UPRT Uracil phosphoribosyltransferase homolog, Gallus gallus

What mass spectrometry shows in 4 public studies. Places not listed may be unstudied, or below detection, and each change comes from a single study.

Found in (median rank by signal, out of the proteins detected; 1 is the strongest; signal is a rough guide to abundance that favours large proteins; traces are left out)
- DT40 cells	rank 1900 of 5100 (2 studies, 1800 to 2000)
- midbrain	rank 3000 of 5800 (1 study)
- brain	rank 3200 of 6300 (1 study)